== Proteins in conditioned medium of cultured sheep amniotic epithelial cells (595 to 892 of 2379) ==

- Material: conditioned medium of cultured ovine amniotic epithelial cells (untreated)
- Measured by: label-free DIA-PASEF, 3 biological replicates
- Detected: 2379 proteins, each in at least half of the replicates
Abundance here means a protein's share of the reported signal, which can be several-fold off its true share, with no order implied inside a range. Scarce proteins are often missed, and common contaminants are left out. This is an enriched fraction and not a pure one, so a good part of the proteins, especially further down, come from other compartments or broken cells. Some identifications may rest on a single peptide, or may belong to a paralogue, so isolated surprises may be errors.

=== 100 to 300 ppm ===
- AARS – Alanine--tRNA ligase
- ACLY – ATP-citrate synthase
- AGT – Angiotensinogen
- APOE – Apolipoprotein E
- ARF4 – ADP-ribosylation factor
- B7TJ06 – Fibronectin
- CAST – Calpastatin
- CD46 – Membrane cofactor protein
- CMPK1 – UMP-CMP kinase
- CTSL – Procathepsin L
- CYCS – Cytochrome c
- EIF3A – Eukaryotic translation initiation factor 3 subunit A
- EIF3B – Eukaryotic translation initiation factor 3 subunit B
- EIF3F – Eukaryotic translation initiation factor 3 subunit F
- EIF3H – Eukaryotic translation initiation factor 3 subunit H
- env – Envelope glycoprotein
- FH – Fumarate hydratase, mitochondrial
- HNRNPAB – Heterogeneous nuclear ribonucleoprotein A/B
- IGFBP4 – Insulin-like growth factor-binding protein 4
- JEQ12_000022 – Septin-2
- JEQ12_000127 – Proteasome subunit beta
- JEQ12_000172 – Microtubule-actin cross-linking factor 1
- JEQ12_000215 – procollagen-proline 3-dioxygenase
- JEQ12_000271 – Aldo-keto reductase family 1 member A1
- JEQ12_000415 – Phosphoglucomutase-1
- JEQ12_000421 – Calcyclin-binding protein
- JEQ12_000514 – Calcium-activated chloride channel regulator 1
- JEQ12_000568 – Calponin
- JEQ12_000639 – Uncharacterized protein
- JEQ12_000698 – Olfactomedin-like domain-containing protein
- JEQ12_000784 – Histone H2B
- JEQ12_000837 – Proteasome subunit beta type-4
- JEQ12_000866 – Skin-specific protein 32
- JEQ12_001131 – 4-trimethylaminobutyraldehyde dehydrogenase
- JEQ12_001190 – 40S ribosomal protein S4
- JEQ12_001261 – Heat shock 70 kDa protein 13
- JEQ12_001330 – Large ribosomal subunit protein eL24
- JEQ12_001339 – Leukocyte surface antigen CD47
- JEQ12_001417 – Cystatin domain-containing protein
- JEQ12_001459 – non-specific serine/threonine protein kinase
- JEQ12_001498 – LIM zinc-binding domain-containing protein
- JEQ12_001546 – AP-2 complex subunit mu
- JEQ12_001577 – Uncharacterized protein
- JEQ12_001605 – Large ribosomal subunit protein uL22
- JEQ12_001657 – Pentraxin-related protein PTX3
- JEQ12_001707 – Dynactin subunit 2
- JEQ12_001896 – Small ubiquitin-related modifier
- JEQ12_001904 – Collagen alpha-1(XVIII) chain
- JEQ12_001972 – Biotinidase
- JEQ12_002073 – Vacuolar protein-sorting-associated protein 36
- JEQ12_002114 – Heat shock protein 105 kDa
- JEQ12_002209 – Potassium channel tetramerisation-type BTB domain-containing protein
- JEQ12_002242 – Large ribosomal subunit protein uL23
- JEQ12_002451 – Histone H3
- JEQ12_002489 – Uncharacterized protein
- JEQ12_002532 – Amino acid transporter transmembrane domain-containing protein
- JEQ12_002629 – C-type mannose receptor 2
- JEQ12_002811 – Insulin-like growth factor-binding protein 4
- JEQ12_002822 – 26S proteasome non-ATPase regulatory subunit 3
- JEQ12_002909 – Prohibitin
- JEQ12_002929 – Leucine-rich repeat-containing protein 59
- JEQ12_003052 – RING-type domain-containing protein
- JEQ12_003239 – Bleomycin hydrolase
- JEQ12_003306 – 26S proteasome non-ATPase regulatory subunit 11
- JEQ12_003479 – Calcium-transporting ATPase
- JEQ12_003567 – Bifunctional glutamate/proline--tRNA ligase
- JEQ12_003585 – Calpain-2 catalytic subunit
- JEQ12_003626 – Heterogeneous nuclear ribonucleoprotein U
- JEQ12_003759 – palmitoyl-CoA hydrolase
- JEQ12_003822 – von Willebrand factor A domain-containing protein 1
- JEQ12_003933 – N-acetylneuraminate lyase
- JEQ12_003979 – Neudesin
- JEQ12_004091 – Leucine-rich repeat transmembrane protein FLRT3
- JEQ12_004208 – Kinesin-like protein
- JEQ12_004213 – 60S ribosomal protein L7a
- JEQ12_004226 – Ras-related protein Rab-18
- JEQ12_004240 – Ribosome-binding protein 1
- JEQ12_004374 – Probable carboxypeptidase X1
- JEQ12_004460 – Cathepsin Z
- JEQ12_004618 – Dolichyl-diphosphooligosaccharide--protein glycosyltransferase subunit 2
- JEQ12_004629 – Protein-glutamine gamma-glutamyltransferase 2
- JEQ12_004700 – Phospholipid transfer protein
- JEQ12_004734 – Large ribosomal subunit protein uL30
- JEQ12_004856 – Coactosin-like protein
- JEQ12_005110 – Cadherin-3
- JEQ12_005402 – Large ribosomal subunit protein uL30
- JEQ12_005436 – Vasodilator-stimulated phosphoprotein
- JEQ12_005468 – Amino acid transporter
- JEQ12_005483 – EH domain-containing protein 2
- JEQ12_005536 – U1 small nuclear ribonucleoprotein 70 kDa
- JEQ12_005555 – EF-hand domain-containing protein
- JEQ12_005858 – Catenin alpha-1
- JEQ12_005925 – Neural cell adhesion molecule 1
- JEQ12_005953 – Platelet-activating factor acetylhydrolase IB subunit alpha2
- JEQ12_006056 – Proteasome subunit alpha type-1
- JEQ12_006060 – Spondin-1
- JEQ12_006149 – Tripeptidyl-peptidase 1
- JEQ12_006481 – Exostosin-2
- JEQ12_006507 – Prothrombin
- JEQ12_006519 – 26S proteasome regulatory subunit 6A
- JEQ12_006651 – Catenin delta-1
- JEQ12_006764 – Beta-hexosaminidase
- JEQ12_006782 – Microtubule-associated protein 1B
- JEQ12_007090 – 40S ribosomal protein S8
- JEQ12_007143 – Heat shock 70 kDa protein 4L
- JEQ12_007165 – Peptidyl-prolyl cis-trans isomerase D
- JEQ12_007225 – Ribosomal protein
- JEQ12_007349 – Endoplasmic reticulum resident protein 29
- JEQ12_007356 – Ras-related protein Rab-35
- JEQ12_007368 – Dynein light chain
- JEQ12_007402 – Coronin
- JEQ12_007471 – Transcobalamin-2
- JEQ12_007777 – Pro-cathepsin H
- JEQ12_007914 – 60S ribosomal protein L7a
- JEQ12_007918 – Bromodomain adjacent to zinc finger domain protein 1A
- JEQ12_007931 – Large ribosomal subunit protein uL18
- JEQ12_007952 – Small ribosomal subunit protein eS28
- JEQ12_007997 – Chromogranin-A
- JEQ12_008125 – Ig-like domain-containing protein
- JEQ12_008135 – Drebrin-like protein
- JEQ12_008168 – Beta-galactosidase
- JEQ12_008381 – Transketolase
- JEQ12_008387 – Inter-alpha-trypsin inhibitor heavy chain H4
- JEQ12_008466 – Dystroglycan 1
- JEQ12_008479 – Glutamine--tRNA ligase
- JEQ12_008556 – Protein SEC13 homolog
- JEQ12_008615 – Coatomer subunit gamma
- JEQ12_008619 – Dolichyl-diphosphooligosaccharide--protein glycosyltransferase subunit 1
- JEQ12_008759 – UV excision repair protein RAD23
- JEQ12_008993 – Collagen alpha-1(XV) chain
- JEQ12_009029 – Clathrin light chain
- JEQ12_009116 – Annexin
- JEQ12_009443 – Integrin alpha-V
- JEQ12_009577 – 26S proteasome non-ATPase regulatory subunit 14
- JEQ12_009619 – Kinesin motor domain-containing protein
- JEQ12_009642 – Aspartate--tRNA ligase, cytoplasmic
- JEQ12_009745 – W2 domain-containing protein
- JEQ12_009796 – Isocitrate dehydrogenase [NADP]
- JEQ12_009878 – Desmin
- JEQ12_009969 – Tyrosine--tRNA ligase
- JEQ12_010107 – UDP-N-acetylglucosamine 4-epimerase
- JEQ12_010147 – Dolichyl-diphosphooligosaccharide--protein glycosyltransferase 48 kDa subunit
- JEQ12_010195 – Uncharacterized protein
- JEQ12_010245 – Small ribosomal subunit protein uS13
- JEQ12_010248 – Prefoldin subunit 6
- JEQ12_010257 – Protein CutA
- JEQ12_010288 – Ribosomal protein
- JEQ12_010524 – Ig-like domain-containing protein
- JEQ12_010650 – Uncharacterized protein
- JEQ12_010667 – Histone H2A
- JEQ12_010723 – Biliverdin reductase A
- JEQ12_010725 – Nucleolin
- JEQ12_010808 – Translocon-associated protein subunit alpha
- JEQ12_010838 – Serpin B6
- JEQ12_011075 – Suppressor of tumorigenicity 14 protein homolog
- JEQ12_011196 – Peroxiredoxin-5
- JEQ12_011209 – EH domain-containing protein 1
- JEQ12_011213 – ADP-ribosylation factor-like protein 2
- JEQ12_011263 – Cystatin domain-containing protein
- JEQ12_011274 – Endosialin
- JEQ12_011363 – Cysteine--tRNA ligase, cytoplasmic
- JEQ12_011407 – Large ribosomal subunit protein P2
- JEQ12_011437 – 26S proteasome non-ATPase regulatory subunit 13
- JEQ12_011441 – Outer dense fiber protein 3
- JEQ12_011508 – Myoferlin
- JEQ12_011529 – Uncharacterized protein
- JEQ12_011572 – Aspartate aminotransferase
- JEQ12_011646 – Glutathione S-transferase omega
- JEQ12_011868 – Peptidyl-prolyl cis-trans isomerase
- JEQ12_012073 – L-type lectin-like domain-containing protein
- JEQ12_012074 – EGF-like domain-containing protein
- JEQ12_012101 – Serpin B10
- JEQ12_012217 – 60S ribosomal protein L3-like
- JEQ12_012276 – 60S ribosomal protein L6
- JEQ12_012378 – Serine/threonine-protein kinase SMG1
- JEQ12_012390 – Protein disulfide-isomerase-like protein of the testis
- JEQ12_012564 – Phosphoserine phosphatase
- JEQ12_012735 – small monomeric GTPase
- JEQ12_012932 – hexokinase
- JEQ12_012942 – small monomeric GTPase
- JEQ12_012943 – inorganic diphosphatase
- JEQ12_012969 – Group XIIB secretory phospholipase A2-like protein
- JEQ12_012975 – Annexin
- JEQ12_013127 – Vascular endothelial growth factor C
- JEQ12_013170 – Acid ceramidase
- JEQ12_013216 – Acidic leucine-rich nuclear phosphoprotein 32 family member
- JEQ12_013217 – Serine/threonine-protein phosphatase
- JEQ12_013410 – 60S ribosomal protein L7a
- JEQ12_013506 – Spectrin alpha chain, non-erythrocytic 1
- JEQ12_013660 – ATP-dependent RNA helicase
- JEQ12_014036 – Aldose 1-epimerase
- JEQ12_014056 – Cysteine-rich motor neuron 1 protein
- JEQ12_014126 – Lysyl oxidase homolog
- JEQ12_014135 – LIM zinc-binding domain-containing protein
- JEQ12_014251 – Protein phosphatase 1 regulatory subunit
- JEQ12_014307 – Integrin alpha-5
- JEQ12_014498 – T-complex protein 1 subunit beta
- JEQ12_014510 – TATA-binding protein interacting (TIP20) domain-containing protein
- JEQ12_014573 – Serine hydroxymethyltransferase
- JEQ12_014602 – Uncharacterized protein
- JEQ12_015013 – phosphopyruvate hydratase
- JEQ12_015017 – Ubiquitin carboxyl-terminal hydrolase
- JEQ12_015019 – procollagen-proline 3-dioxygenase
- JEQ12_015137 – Activating signal cointegrator 1 complex subunit 3
- JEQ12_015348 – Asparagine synthetase [glutamine-hydrolyzing]
- JEQ12_015536 – Septin-7
- JEQ12_015549 – peptidylprolyl isomerase
- JEQ12_015720 – Coatomer subunit gamma
- JEQ12_015747 – Myotrophin
- JEQ12_015749 – Pleiotrophin
- JEQ12_016073 – Gamma-interferon-inducible lysosomal thiol reductase
- JEQ12_016083 – 60S ribosomal protein L18a
- JEQ12_016091 – 6-phosphogluconolactonase
- JEQ12_016113 – Kazal-like domain-containing protein
- JEQ12_016324 – Hsp90 co-chaperone Cdc37
- JEQ12_016344 – Low-density lipoprotein receptor
- JEQ12_016396 – RRM domain-containing protein
- JEQ12_016440 – Uncharacterized protein
- JEQ12_016507 – Small glutamine-rich tetratricopeptide repeat-containing protein alpha
- JEQ12_016513 – Lamin-B2
- JEQ12_016575 – Lysyl oxidase homolog
- JEQ12_016618 – Drebrin
- JEQ12_016619 – PDZ and LIM domain protein 7
- JEQ12_016733 – Polypyrimidine tract-binding protein 1
- JEQ12_016746 – Calponin
- JEQ12_016835 – Eukaryotic peptide chain release factor subunit 1
- JEQ12_016870 – Dead end protein homolog 1
- JEQ12_016871 – Zinc finger matrin-type protein 2
- JEQ12_016970 – Small ribosomal subunit protein uS11
- JEQ12_017059 – Arginine--tRNA ligase, cytoplasmic
- JEQ12_017114 – Neuroendocrine convertase 1
- JEQ12_017115 – Calpastatin
- JEQ12_017144 – Alpha-mannosidase
- JEQ12_017161 – Large ribosomal subunit protein uL6
- JEQ12_017197 – calcium/calmodulin-dependent protein kinase
- JEQ12_017228 – tRNA-binding domain-containing protein
- JEQ12_017242 – Beta-mannosidase
- JEQ12_017511 – EGF-like domain-containing protein
- JEQ12_017534 – Septin
- JEQ12_017556 – Heterogeneous nuclear ribonucleoprotein K
- JEQ12_017562 – Protein transport protein Sec31A
- JEQ12_017589 – Estradiol 17-beta-dehydrogenase 11
- JEQ12_017696 – C-terminal-binding protein 1
- JEQ12_017772 – Tubulin-specific chaperone A
- JEQ12_017790 – ERO1-like protein alpha
- JEQ12_017839 – Acidic leucine-rich nuclear phosphoprotein 32 family member
- JEQ12_018172 – Nidogen-2
- JEQ12_018196 – Talin-2
- JEQ12_018221 – Aldehyde dehydrogenase domain-containing protein
- JEQ12_018313 – Ribosome receptor lysine/proline rich domain-containing protein
- JEQ12_018467 – NPC intracellular cholesterol transporter 2
- JEQ12_018625 – Phosphoacetylglucosamine mutase
- JEQ12_018813 – RRM domain-containing protein
- JEQ12_018833 – Protein 4.1
- JEQ12_018983 – Uncharacterized protein
- JEQ12_018992 – Mitogen-activated protein kinase kinase kinase 4
- JEQ12_019029 – Thrombospondin-2
- JEQ12_019047 – Proteasome subunit beta
- JEQ12_019309 – PDZ domain-containing protein
- JEQ12_019322 – folate gamma-glutamyl hydrolase
- JEQ12_019398 – Stathmin
- JEQ12_019421 – Exostosin-1
- JEQ12_019477 – Polyadenylate-binding protein
- JEQ12_019565 – Inositol monophosphatase 1
- JEQ12_019605 – Annexin
- JEQ12_020001 – Uncharacterized protein
- JEQ12_020073 – Gap junction protein
- JEQ12_020180 – Glucose-6-phosphate 1-dehydrogenase
- JEQ12_020204 – Translocon-associated protein subunit delta
- JEQ12_020348 – Four and a half LIM domains protein 1
- JEQ12_020399 – Lysosome-associated membrane glycoprotein 2
- JEQ12_020452 – Septin
- JEQ12_020546 – FERM and PDZ domain containing 3
- JEQ12_020604 – Uncharacterized protein
- LGALS1 – Galectin-1
- MTAP – S-methyl-5'-thioadenosine phosphorylase
- MYL3 – Myosin light chain 3
- P62757 – Inter-alpha-trypsin inhibitor
- PAFAH1B1 – Platelet-activating factor acetylhydrolase IB subunit alpha
- SLC2A1 – Solute carrier family 2, facilitated glucose transporter member 1
- TGFB1 – Transforming growth factor beta-1 proprotein
- TTR – Transthyretin
- UGP2 – UTP--glucose-1-phosphate uridylyltransferase
- VEGF – Vascular endothelial growth factor A
- W5NYK9
- W5P5G3
- W5P7G4
- W5PBR7
- W5PEL7
- W5PGX0
- W5PSI7
- W5PXR1
- W5Q038
- W5Q349
- W5QE21
- W5QEQ3
- W5QH46
- YWHAB – 14-3-3 protein beta/alpha